Title: Staphylococcus aureus aspS Aspartate--tRNA ligase [Q2FXU5]

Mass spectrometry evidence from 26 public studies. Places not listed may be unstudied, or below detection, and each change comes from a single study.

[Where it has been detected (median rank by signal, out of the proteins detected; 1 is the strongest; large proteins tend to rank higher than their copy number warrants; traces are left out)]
- cultured cells | #190 of 1300 (22 studies, middle half 130 to 350)

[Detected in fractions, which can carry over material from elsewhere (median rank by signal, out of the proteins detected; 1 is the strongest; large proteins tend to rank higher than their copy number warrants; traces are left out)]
- cultured cells, insoluble fraction | #63 of 600 (1 study)

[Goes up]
- ciprofloxacin-sensitive Staphylococcus aureus (strain NCTC 8325 background) | A549 cell infection environment vs TSB medium | 1.6× (n=3)
- Staphylococcus aureus USA300 JE2 strains grown in Mueller-Hinton broth | monensin-resistant mutant 2 vs susceptible parent strain | 1.9× (n=2)
- culture supernatant (secretome) of methicillin-resistant Staphylococcus aureus MRSA-1369 grown in chemically defined medium | SS1045B (0.5 uM, 18 h) vs DMSO vehicle | 1.5× (n=3)

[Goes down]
- S. aureus Newman cultured in TSB | crizotinib (0.5x MIC, 1 h) vs untreated | 1.6× (n=3)
- cells of Staphylococcus aureus USA300 LAC grown in TSB | 16 h vs 3 h of growth | 1.5× (n=4)
- secreted proteins from Staphylococcus aureus USA300 LAC cultures grown in TSB | 6 h vs 3 h of growth | 2.1× (n=4)